# Gpr155 – Lysosomal cholesterol signaling protein in Mus musculus

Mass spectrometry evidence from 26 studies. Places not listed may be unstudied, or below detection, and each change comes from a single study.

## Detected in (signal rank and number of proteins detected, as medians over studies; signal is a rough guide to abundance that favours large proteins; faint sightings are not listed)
• primary neurons — no. 2900 of 9200 (1 study)
• liver sinusoidal endothelial cells — no. 2500 of 6500 (1 study)
• liver endothelial cells — no. 2100 of 4100 (1 study)
• reticulocytes — no. 1800 of 2700 (1 study)
• liver-recruited macrophages — no. 2900 of 4600 (1 study)
• liver — no. 4100 of 7300 (10 studies, middle half 2600 to 5000)
• Hepa 1-6 cells — no. 4400 of 7800 (1 study)
• striatum — no. 4800 of 8800 (1 study)
• hepatocytes — no. 4700 of 7700 (2 studies, 4200 to 5100)
• hippocampal neurons — no. 4800 of 8000 (1 study)
• microglia — no. 4900 of 7400 (1 study)
• lung — no. 6600 of 9700 (1 study)
• brain — no. 7100 of 11000 (1 study)

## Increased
• CYLD-deficient vs wild-type, day 3 of reprogramming, in mouse embryonic fibroblasts and early iPSC colonies during reprogramming with Yamanaka factors: 1.6× (n=3)
• CYLD-deficient vs wild-type, day 4 of reprogramming, in mouse embryonic fibroblasts and early iPSC colonies during reprogramming with Yamanaka factors: 4× (n=3)

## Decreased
• anti-IgM + IL-4 (40 h) vs naive, in B cells purified from lymph nodes of adult C57BL/6 mice: 2.8× (n=3)
• CDAHFD vs regular chow, in liver of mice: 1.8× (n=6)
• liver-specific Lonp1 knockout vs wild type, in liver of mice: 1.8× (n=3)
• cold (5 °C) vs thermoneutral (30 °C), 3 weeks, in subcutaneous white adipose tissue of male C57BL/6J mice: quantified only in sWAT thermoneutral (n=5)

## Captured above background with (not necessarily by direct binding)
• APEX2-CDK3 proximity labeling vs control AAV, in biotin-phenol proximity-labeled streptavidin pull-downs from AAV-infected primary mouse cortical neurons: quantified only in APEX2-CDK3 (n=3)

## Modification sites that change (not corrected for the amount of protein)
• S835 phosphorylation (A2AWR3): chronic insulin vs untreated, both insulin-stimulated, in mouse 3T3-L1 adipocytes differentiated in culture: 1.9× lower (n=4)
• S839 phosphorylation (A2AWR3): 450 mOsm/l medium vs 350 mOsm/l control, both at 37 °C, in quiescent primary lung fibroblasts from mice, grown to confluence in culture: 1.4× higher (n=2)